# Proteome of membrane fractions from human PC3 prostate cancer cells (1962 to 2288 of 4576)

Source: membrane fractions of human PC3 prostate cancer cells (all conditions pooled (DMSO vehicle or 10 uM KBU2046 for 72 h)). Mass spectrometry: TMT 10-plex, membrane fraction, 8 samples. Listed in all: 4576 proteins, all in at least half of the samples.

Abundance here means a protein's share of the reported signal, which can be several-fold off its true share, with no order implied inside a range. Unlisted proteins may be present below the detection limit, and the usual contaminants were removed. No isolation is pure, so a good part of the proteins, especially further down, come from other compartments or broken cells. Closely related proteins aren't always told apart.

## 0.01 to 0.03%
symbol,description,usual location
ABCB8,Mitochondrial potassium channel ATP-binding subunit,mitochondrion
ABHD6,Monoacylglycerol lipase ABHD6,late endosome membrane and lysosome
ADGRG1,Adhesion G-protein coupled receptor G1,cell membrane and secreted
AGO1,Protein argonaute-1,cytoplasm and p-body
AKAP12,A-kinase anchor protein 12,cytoplasm and cell cortex
ALG2,"Alpha-1,3/1,6-mannosyltransferase ALG2",endoplasmic reticulum
ALG9,"Alpha-1,2-mannosyltransferase ALG9",endoplasmic reticulum
ANAPC2,Anaphase-promoting complex subunit 2,
ANP32A,Acidic leucine-rich nuclear phosphoprotein 32 family member A,nucleus and cytoplasm
AP2S1,AP-2 complex subunit sigma,cell membrane and membrane
APEX1,DNA repair nuclease/redox regulator APEX1,nucleus and nucleolus
ARF4,ADP-ribosylation factor 4,Golgi and membrane
ARFGAP2,ADP-ribosylation factor GTPase-activating protein 2,cytoplasm and Golgi
ARGLU1,Arginine and glutamate-rich protein 1,nucleus and chromosome
ARL8A,ADP-ribosylation factor-like protein 8A,late endosome membrane and lysosome
ASCC1,Activating signal cointegrator 1 complex subunit 1,nucleus
ASCC3,Activating signal cointegrator 1 complex subunit 3,nucleus and cytoplasm
ATAD3B,ATPase family AAA domain-containing protein 3B,mitochondrion
ATM,Serine-protein kinase ATM,nucleus and cytoplasmic vesicle
ATP1B3,Sodium/potassium-transporting ATPase subunit beta-3,apical cell membrane and basolateral cell membrane
ATP5F1D,"ATP synthase F(1) complex subunit delta, mitochondrial",mitochondrion
ATP5MF,"ATP synthase F(0) complex subunit f, mitochondrial",mitochondrion
ATP5MG,"ATP synthase F(0) complex subunit g, mitochondrial",mitochondrion
ATP6V0D1,V-type proton ATPase subunit d 1,membrane and lysosome
ATP6V1C1,V-type proton ATPase subunit C 1,cytoplasmic vesicle and secretory vesicle
B3GALT6,"Beta-1,3-galactosyltransferase 6",Golgi
B4GAT1,"Beta-1,4-glucuronyltransferase 1",Golgi
BAG5,BAG family molecular chaperone regulator 5,
BAIAP2,BAR/IMD domain-containing adapter protein 2,cytoplasm and membrane
BCAS2,Pre-mRNA-splicing factor SPF27,nucleus and nucleolus
BCL2L13,Bcl-2-like protein 13,mitochondrion and nucleus
BTN3A3,Butyrophilin subfamily 3 member A3,cell membrane
C19orf25,UPF0449 protein C19orf25,
C9orf78,Splicing factor C9orf78,nucleus and chromosome
CANT1,Soluble calcium-activated nucleotidase 1,endoplasmic reticulum and Golgi
CASK,Peripheral plasma membrane protein CASK,nucleus and cytoplasm
CBR3,Carbonyl reductase [NADPH] 3,cytoplasm
CCNK,Cyclin-K,nucleus
CCNT1,Cyclin-T1,nucleus
CD2AP,CD2-associated protein,cytoplasm and cytoskeleton
CD55,Complement decay-accelerating factor,cell membrane and secreted
CEBPZ,CCAAT/enhancer-binding protein zeta,nucleus
CEP290,Centrosomal protein of 290 kDa,cytoplasm and cytoskeleton
CERS2,Ceramide synthase 2,endoplasmic reticulum
CFAP20,Cilia- and flagella-associated protein 20,nucleus and cytoplasm
CFL2,Cofilin-2,nucleus and cytoplasm
CGN,Cingulin,cell junction and tight junction
CHTF18,Chromosome transmission fidelity protein 18 homolog,nucleus
CISD2,CDGSH iron-sulfur domain-containing protein 2,endoplasmic reticulum and mitochondrion
CLIP2,CAP-Gly domain-containing linker protein 2,cytoplasm and cytoskeleton
CNN2,Calponin-2,
CNNM4,Metal transporter CNNM4,cell membrane
CNST,Consortin,cell membrane and Golgi
CNTNAP1,Contactin-associated protein 1,membrane and cell junction
COG4,Conserved oligomeric Golgi complex subunit 4,cytoplasm and cytosol
COL6A3,Collagen alpha-3(VI) chain,secreted and extracellular space
COPG2,Coatomer subunit gamma-2,cytoplasm and cytosol
COPS2,COP9 signalosome complex subunit 2,cytoplasm and nucleus
COQ9,"Ubiquinone biosynthesis protein COQ9, mitochondrial",mitochondrion
CPD,Carboxypeptidase D,cell membrane
CSGALNACT2,Chondroitin sulfate N-acetylgalactosaminyltransferase 2,Golgi
CSK,Tyrosine-protein kinase CSK,cytoplasm and cell membrane
CSTF2,Cleavage stimulation factor subunit 2,nucleus
CTSA,Lysosomal protective protein,lysosome
CYB5B,Cytochrome b5 type B,mitochondrion
DBI,Acyl-CoA-binding protein,endoplasmic reticulum and Golgi
DDX19B,ATP-dependent RNA helicase DDX19B,cytoplasm and nucleus
DDX27,Probable ATP-dependent RNA helicase DDX27,nucleus and nucleolus
DDX52,Probable ATP-dependent RNA helicase DDX52,nucleus and nucleolus
DDX56,Probable ATP-dependent RNA helicase DDX56,nucleus and nucleolus
DEK,Protein DEK,nucleus
DHDDS,Dehydrodolichyl diphosphate synthase complex subunit DHDDS,endoplasmic reticulum
DLGAP5,Disks large-associated protein 5,nucleus and cytoplasm
DNAJC5,DnaJ homolog subfamily C member 5,cytoplasm and cytosol
DNMT1,DNA (cytosine-5)-methyltransferase 1,nucleus
DRG1,Developmentally-regulated GTP-binding protein 1,nucleus and cytoplasm
DSN1,Kinetochore-associated protein DSN1 homolog,nucleus and chromosome
DTD1,D-aminoacyl-tRNA deacylase 1,nucleus and cytoplasm
EHBP1L1,EH domain-binding protein 1-like protein 1,endosome
EIF3J,Eukaryotic translation initiation factor 3 subunit J,cytoplasm
EIF4E,Eukaryotic translation initiation factor 4E,cytoplasm and p-body
EIF4H,Eukaryotic translation initiation factor 4H,cytoplasm and perinuclear region
EIF5,Eukaryotic translation initiation factor 5,cytoplasm
ELMO2,Engulfment and cell motility protein 2,cytoplasm and cytosol
EMC4,ER membrane protein complex subunit 4,endoplasmic reticulum
ERH,Enhancer of rudimentary homolog,nucleus
EXOC5,Exocyst complex component 5,cytoplasm and midbody
FABP5,Fatty acid-binding protein 5,cytoplasm and nucleus
FADS2,Acyl-CoA 6-desaturase,endoplasmic reticulum
FAM20B,Glycosaminoglycan xylosylkinase,Golgi
FDX1,"Adrenodoxin, mitochondrial",mitochondrion
FHOD1,FH1/FH2 domain-containing protein 1,cytoplasm and cytoskeleton
FKBP14,Peptidyl-prolyl cis-trans isomerase FKBP14,endoplasmic reticulum
FUCA2,Plasma alpha-L-fucosidase,secreted
FXN,"Frataxin, mitochondrial",mitochondrion and cytoplasm
GART,Trifunctional purine biosynthetic protein adenosine-3,
GEMIN4,Gem-associated protein 4,cytoplasm and nucleus
GEMIN5,Gem-associated protein 5,nucleus and nucleoplasm
GFPT1,Glutamine--fructose-6-phosphate aminotransferase [isomerizing] 1,
GLA,Alpha-galactosidase A,lysosome
GLT8D1,Glycosyltransferase 8 domain-containing protein 1,membrane
GM2A,Ganglioside GM2 activator,lysosome
GOSR1,Golgi SNAP receptor complex member 1,Golgi
GPX1,Glutathione peroxidase 1,cytoplasm and mitochondrion
GRB2,Growth factor receptor-bound protein 2,nucleus and cytoplasm
GSN,Gelsolin,cytoplasm and cytoskeleton
GTF2F2,General transcription factor IIF subunit 2,nucleus
GTPBP4,GTP-binding protein 4,nucleus and nucleolus
GUK1,Guanylate kinase,photoreceptor inner segment and cytoplasm
GUSB,Beta-glucuronidase,lysosome
GYS1,"Glycogen [starch] synthase, muscle",
H6PD,GDH/6PGL endoplasmic bifunctional protein,endoplasmic reticulum
HCFC1,Host cell factor 1,cytoplasm and nucleus
HMGN1,Non-histone chromosomal protein HMG-14,nucleus and cytoplasm
HMOX1,Heme oxygenase 1,endoplasmic reticulum
HNRNPA0,Heterogeneous nuclear ribonucleoprotein A0,nucleus
HS2ST1,Heparan sulfate 2-O-sulfotransferase 1,Golgi
IDE,Insulin-degrading enzyme,cytoplasm and cytosol
IFNAR1,Interferon alpha/beta receptor 1,cell membrane and late endosome
ILK,Scaffold protein ILK,cell junction and focal adhesion
INTS11,Integrator complex subunit 11,nucleus and cytoplasm
INTS5,Integrator complex subunit 5,nucleus and cytoplasm
INTS9,Integrator complex subunit 9,nucleus and cytoplasm
ITGA1,Integrin alpha-1,membrane
ITGA5,Integrin alpha-5,cell membrane and cell junction
ITPR2,"Inositol 1,4,5-trisphosphate-gated calcium channel ITPR2",endoplasmic reticulum and cytoplasmic vesicle
JMJD1C,Probable JmjC domain-containing histone demethylation protein 2C,nucleus
KGD4,Alpha-ketoglutarate dehydrogenase component 4,mitochondrion
KIAA0319L,Dyslexia-associated protein KIAA0319-like protein,cytoplasmic granule membrane and Golgi
KIAA2013,Uncharacterized protein KIAA2013,membrane
KRR1,KRR1 small subunit processome component homolog,nucleus and nucleolus
LAS1L,Ribosomal biogenesis protein LAS1L,nucleus and nucleolus
LDLR,Low-density lipoprotein receptor,cell membrane and membrane
LGALS3BP,Galectin-3-binding protein,secreted and extracellular space
LPCAT3,Lysophospholipid acyltransferase 5,endoplasmic reticulum
LRCH4,Leucine-rich repeat and calponin homology domain-containing protein 4,cell membrane
LRRC57,Leucine-rich repeat-containing protein 57,membrane
LSM3,U6 snRNA-associated Sm-like protein LSm3,nucleus
LUZP1,Leucine zipper protein 1,cytoplasm and cytoskeleton
MAGOHB,Protein mago nashi homolog 2,nucleus
MAP4K4,Mitogen-activated protein kinase kinase kinase kinase 4,cytoplasm
MAPK1,Mitogen-activated protein kinase 1,cytoplasm and cytoskeleton
MARCKS,Myristoylated alanine-rich C-kinase substrate,cell membrane and cytoplasm
MARS2,"Methionine--tRNA ligase, mitochondrial",mitochondrion
MED14,Mediator of RNA polymerase II transcription subunit 14,nucleus
MFGE8,Lactadherin,membrane and secreted
MGST3,"Glutathione S-transferase 3, mitochondrial",mitochondrion
MLKL,Mixed lineage kinase domain-like protein,cytoplasm and cell membrane
MMTAG2,Multiple myeloma tumor-associated protein 2,
MOV10,Helicase MOV-10,cytoplasm and p-body
MPV17L2,Mpv17-like protein 2,membrane and mitochondrion
MRC2,C-type mannose receptor 2,membrane
MRE11,Double-strand break repair protein MRE11,nucleus and chromosome
MRPL10,Large ribosomal subunit protein uL10m,mitochondrion
MRPL14,Large ribosomal subunit protein uL14m,mitochondrion
MRPL48,Large ribosomal subunit protein mL48,mitochondrion
MRPL52,Large ribosomal subunit protein mL52,mitochondrion
MRPS10,Small ribosomal subunit protein uS10m,mitochondrion
MRPS17,Small ribosomal subunit protein uS17m,mitochondrion
MRPS26,Small ribosomal subunit protein mS26,mitochondrion
MRPS28,Small ribosomal subunit protein bS1m,mitochondrion
MRS2,"Magnesium transporter MRS2 homolog, mitochondrial",mitochondrion
MST1R,Macrophage-stimulating protein receptor,membrane
MTARC2,Mitochondrial amidoxime reducing component 2,mitochondrion and peroxisome
NAA50,N-alpha-acetyltransferase 50,cytoplasm and nucleus
NAMPT,Nicotinamide phosphoribosyltransferase,nucleus and cytoplasm
NBN,Nibrin,nucleus and chromosome
NCAPG2,Condensin-2 complex subunit G2,nucleus
NCAPH,Condensin complex subunit 2,nucleus and cytoplasm
NDST2,Bifunctional heparan sulfate N-deacetylase/N-sulfotransferase 2,Golgi
NDUFA4,Cytochrome c oxidase subunit NDUFA4,mitochondrion
NDUFA7,NADH dehydrogenase [ubiquinone] 1 alpha subcomplex subunit 7,mitochondrion
NDUFB10,NADH dehydrogenase [ubiquinone] 1 beta subcomplex subunit 10,mitochondrion
NDUFB6,NADH dehydrogenase [ubiquinone] 1 beta subcomplex subunit 6,mitochondrion
NDUFB9,NADH dehydrogenase [ubiquinone] 1 beta subcomplex subunit 9,mitochondrion
NF1,Neurofibromin,nucleus and nucleolus
NFYC,Nuclear transcription factor Y subunit gamma,nucleus
NOC3L,Nucleolar complex protein 3 homolog,nucleus and nucleolus
NOL6,Nucleolar protein 6,nucleus and nucleolus
NPC1,NPC intracellular cholesterol transporter 1,late endosome membrane and lysosome
NUBPL,Iron-sulfur cluster transfer protein NUBPL,mitochondrion
NUDCD1,NudC domain-containing protein 1,cytoplasm and nucleus
NUFIP2,FMR1-interacting protein NUFIP2,nucleus and cytoplasm
P3H2,Prolyl 3-hydroxylase 2,endoplasmic reticulum and sarcoplasmic reticulum
PAICS,Bifunctional phosphoribosylaminoimidazole carboxylase/phosphoribosylaminoimidazole succinocarboxamide synthetase,
PAK1IP1,p21-activated protein kinase-interacting protein 1,nucleus and nucleolus
PARP16,Protein mono-ADP-ribosyltransferase PARP16,endoplasmic reticulum
PCBP2,Poly(rC)-binding protein 2,nucleus and cytoplasm
PDAP1,28 kDa heat- and acid-stable phosphoprotein,
PDSS2,All trans-polyprenyl-diphosphate synthase PDSS2,mitochondrion
PEBP1,Phosphatidylethanolamine-binding protein 1,cytoplasm
PFKFB2,"6-phosphofructo-2-kinase/fructose-2,6-bisphosphatase 2",
PHF6,PHD finger protein 6,nucleus and nucleolus
PHLDB2,Pleckstrin homology-like domain family B member 2,cytoplasm and cell cortex
PISD,"Phosphatidylserine decarboxylase proenzyme, mitochondrial",mitochondrion and cytoplasm
PKMYT1,Membrane-associated tyrosine- and threonine-specific cdc2-inhibitory kinase,endoplasmic reticulum and Golgi
POGLUT1,Protein O-glucosyltransferase 1,endoplasmic reticulum
POLR1G,DNA-directed RNA polymerase I subunit RPA34,nucleus and nucleolus
POLR2E,"DNA-directed RNA polymerases I, II, and III subunit RPABC1",nucleus and nucleolus
POLR3A,DNA-directed RNA polymerase III subunit RPC1,nucleus and cytoplasm
PPAN,Suppressor of SWI4 1 homolog,nucleus and nucleolus
PPIG,Peptidyl-prolyl cis-trans isomerase G,nucleus
PPP1CB,Serine/threonine-protein phosphatase PP1-beta catalytic subunit,cytoplasm and nucleus
PPP1R12A,Protein phosphatase 1 regulatory subunit 12A,cytoplasm and cytoskeleton
PPP3R1,Calcineurin subunit B type 1,cytoplasm and cytosol
PREB,Guanine nucleotide-exchange factor SEC12,endoplasmic reticulum and nucleus
PRORP,Mitochondrial ribonuclease P catalytic subunit,mitochondrion
PSMA4,Proteasome subunit alpha type-4,cytoplasm and nucleus
PSMA6,Proteasome subunit alpha type-6,cytoplasm and nucleus
PSMD13,26S proteasome non-ATPase regulatory subunit 13,
PSME1,Proteasome activator complex subunit 1,
PTPN13,Tyrosine-protein phosphatase non-receptor type 13,cytoplasm and cytoskeleton
PTPN14,Tyrosine-protein phosphatase non-receptor type 14,cytoplasm and cytoskeleton
PTPN23,Tyrosine-protein phosphatase non-receptor type 23,nucleus and cytoplasm
PTPRF,Receptor-type tyrosine-protein phosphatase F,membrane
PTPRS,Receptor-type tyrosine-protein phosphatase S,cell membrane and cell projection
PYCR3,Pyrroline-5-carboxylate reductase 3,cytoplasm
QPCTL,Glutaminyl-peptide cyclotransferase-like protein,Golgi
RAB29,Ras-related protein Rab-7L1,cell membrane and cytoplasm
RAB30,Ras-related protein Rab-30,membrane and Golgi
RAB3GAP2,Rab3 GTPase-activating protein non-catalytic subunit,cytoplasm and endoplasmic reticulum
RAP1A,Ras-related protein Rap-1A,cell membrane and cytoplasm
RAP2C,Ras-related protein Rap-2c,cytoplasm and recycling endosome membrane
RASA3,Ras GTPase-activating protein 3,cell membrane
RBM6,RNA-binding protein 6,nucleus
RCC1L,RCC1-like G exchanging factor-like protein,mitochondrion
REEP3,Receptor expression-enhancing protein 3,endoplasmic reticulum
RER1,Protein RER1,Golgi
RFC3,Replication factor C subunit 3,nucleus
RMND1,Required for meiotic nuclear division protein 1 homolog,mitochondrion
RPF2,Ribosome production factor 2 homolog,nucleus and nucleolus
RPL21,Large ribosomal subunit protein eL21,cytoplasm and cytosol
RPP30,Ribonuclease P protein subunit p30,nucleus and nucleolus
RPS14,Small ribosomal subunit protein uS11,cytoplasm and nucleus
RPUSD2,Pseudouridylate synthase RPUSD2,
RPUSD3,Mitochondrial mRNA pseudouridine synthase RPUSD3,mitochondrion
RPUSD4,"Pseudouridylate synthase RPUSD4, mitochondrial",mitochondrion and nucleus
RRP1B,Ribosomal RNA processing protein 1 homolog B,nucleus and nucleolus
RRP9,U3 small nucleolar RNA-interacting protein 2,nucleus and nucleolus
RTN4IP1,"NAD(P)H oxidoreductase RTN4IP1, mitochondrial",mitochondrion
SAFB2,Scaffold attachment factor B2,cytoplasm and nucleus
SAP18,Histone deacetylase complex subunit SAP18,nucleus and cytoplasm
SCAF4,SR-related and CTD-associated factor 4,nucleus
SCO2,"Protein SCO2 homolog, mitochondrial",mitochondrion
SDHAF3,"Succinate dehydrogenase assembly factor 3, mitochondrial",mitochondrion
SEC16A,Protein transport protein Sec16A,endoplasmic reticulum and Golgi
SEPTIN11,Septin-11,cytoplasm and cytoskeleton
SERAC1,Protein SERAC1,mitochondrion and endoplasmic reticulum
SF3B4,Splicing factor 3B subunit 4,nucleus
SH3BP4,SH3 domain-binding protein 4,membrane and clathrin-coated pit
SHC1,SHC-transforming protein 1,cytoplasm and cell junction
SIPA1,Signal-induced proliferation-associated protein 1,nucleus and cytoplasm
SKIC8,Superkiller complex protein 8,nucleus and cytoplasm
SLC16A3,Monocarboxylate transporter 4,cell membrane and basolateral cell membrane
SLC25A15,Mitochondrial ornithine transporter 1,mitochondrion
SLC25A32,Solute carrier family 25 member 32,mitochondrion
SLC27A1,Long-chain fatty acid transport protein 1,cell membrane and endomembrane system
SLC30A6,Zinc transporter 6,Golgi
SLC33A1,Acetyl-coenzyme A transporter 1,endoplasmic reticulum
SLX9,Ribosome biogenesis protein SLX9 homolog,nucleus and nucleolus
SMARCC2,SWI/SNF complex subunit SMARCC2,nucleus
SMCHD1,Structural maintenance of chromosomes flexible hinge domain-containing protein 1,chromosome
SNAP47,Synaptosomal-associated protein 47,endomembrane system and cytoplasm
SNRNP27,U4/U6.U5 small nuclear ribonucleoprotein 27 kDa protein,nucleus
SNRPD1,Small nuclear ribonucleoprotein Sm D1,cytoplasm and cytosol
SNRPD3,Small nuclear ribonucleoprotein Sm D3,cytoplasm and cytosol
SNX3,Sorting nexin-3,early endosome and cytoplasmic vesicle
SPART,Spartin,cytoplasm and midbody
SPECC1L,Cytospin-A,cytoplasm and cytoskeleton
SREBF2,Sterol regulatory element-binding protein 2,endoplasmic reticulum and Golgi
SRSF11,Serine/arginine-rich splicing factor 11,nucleus
SRSF6,Serine/arginine-rich splicing factor 6,nucleus
SRSF7,Serine/arginine-rich splicing factor 7,nucleus and cytoplasm
STBD1,Starch-binding domain-containing protein 1,preautophagosomal structure membrane and endoplasmic reticulum
STMN1,Stathmin,cytoplasm and cytoskeleton
STUB1,E3 ubiquitin-protein ligase CHIP,cytoplasm and nucleus
STX17,Syntaxin-17,endoplasmic reticulum and smooth endoplasmic reticulum membrane
STX6,Syntaxin-6,Golgi and recycling endosome membrane
STX8,Syntaxin-8,membrane
SUGP1,SURP and G-patch domain-containing protein 1,nucleus
SUMF1,Formylglycine-generating enzyme,endoplasmic reticulum
SUN2,SUN domain-containing protein 2,nucleus and endosome membrane
SUPT5H,Transcription elongation factor SPT5,nucleus
TAOK1,Serine/threonine-protein kinase TAO1,cytoplasm
TBC1D23,TBC1 domain family member 23,Golgi and cytoplasmic vesicle
TBL1XR1,F-box-like/WD repeat-containing protein TBL1XR1,nucleus
TBXAS1,Thromboxane-A synthase,endoplasmic reticulum
TFIP11,Tuftelin-interacting protein 11,cytoplasm and nucleus
TIMM29,Mitochondrial import inner membrane translocase subunit Tim29,mitochondrion
TMED4,Transmembrane emp24 domain-containing protein 4,endoplasmic reticulum
TMED7,Transmembrane emp24 domain-containing protein 7,endoplasmic reticulum and Golgi
TMEM115,Transmembrane protein 115,Golgi
TMEM263,Transmembrane protein 263,membrane
TMEM30A,Cell cycle control protein 50A,membrane and cell membrane
TMEM94,Transmembrane protein 94,endoplasmic reticulum
TMTC3,Protein O-mannosyl-transferase TMTC3,membrane and endoplasmic reticulum
TNC,Tenascin,secreted and extracellular space
TPP1,Tripeptidyl-peptidase 1,lysosome and melanosome
TRA2B,Transformer-2 protein homolog beta,nucleus
TRABD,TraB domain-containing protein,
TRIM33,E3 ubiquitin-protein ligase TRIM33,nucleus
TRIM59,Tripartite motif-containing protein 59,endoplasmic reticulum
TRIT1,tRNA dimethylallyltransferase,mitochondrion and cytoplasm
TRMT61B,"tRNA (adenine(58)-N(1))-methyltransferase, mitochondrial",mitochondrion
TSN,Translin,cytoplasm and nucleus
TWF2,Twinfilin-2,cytoplasm and cytoskeleton
TXN2,"Thioredoxin, mitochondrial",mitochondrion
UBE4A,Ubiquitin conjugation factor E4 A,cytoplasm
UBR5,E3 ubiquitin-protein ligase UBR5,nucleus and cytoplasm
UGDH,UDP-glucose 6-dehydrogenase,
USP36,Ubiquitin carboxyl-terminal hydrolase 36,nucleus and nucleolus
USP48,Ubiquitin carboxyl-terminal hydrolase 48,cytoplasm and nucleus
USP9X,Ubiquitin carboxyl-terminal hydrolase 9X,cytoplasm and cytosol
UXS1,UDP-glucuronic acid decarboxylase 1,Golgi
VAMP3,Vesicle-associated membrane protein 3,early endosome membrane and recycling endosome membrane
VANGL1,Vang-like protein 1,cell membrane
VPS52,Vacuolar protein sorting-associated protein 52 homolog,Golgi and endosome membrane
WAPL,Wings apart-like protein homolog,nucleus and chromosome
WDR74,WD repeat-containing protein 74,nucleus and nucleolus
WIPF2,WAS/WASL-interacting protein family member 2,cytoplasm and cytoskeleton
WTAP,Pre-mRNA-splicing regulator WTAP,nucleus and nucleoplasm
XXYLT1,Xyloside xylosyltransferase 1,endoplasmic reticulum
YKT6,Synaptobrevin homolog YKT6,cytoplasm and cytosol
YWHAH,14-3-3 protein eta,
ZC2HC1A,Zinc finger C2HC domain-containing protein 1A,
ZNF207,BUB3-interacting and GLEBS motif-containing protein ZNF207,nucleus and chromosome
ZPR1,Zinc finger protein ZPR1,nucleus and nucleolus